## Bacillus subtilis ruvA Holliday junction branch migration complex subunit RuvA

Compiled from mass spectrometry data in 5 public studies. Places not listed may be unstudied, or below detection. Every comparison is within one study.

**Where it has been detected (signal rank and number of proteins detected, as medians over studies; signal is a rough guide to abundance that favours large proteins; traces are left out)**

• cultured cells | rank 720 of 1800 (4 studies, 670 to 980)
• pellicle biofilm | rank 1400 of 2500 (1 study)

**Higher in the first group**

• ymcA deletion vs wild type, late exponential phase [Bacillus subtilis 168 cells grown in LB]: 1.9× (n=4)
• ymcA deletion vs (p)ppGpp0 parent, late exponential phase [Bacillus subtilis 168 cells grown in LB]: 2.1× (n=4)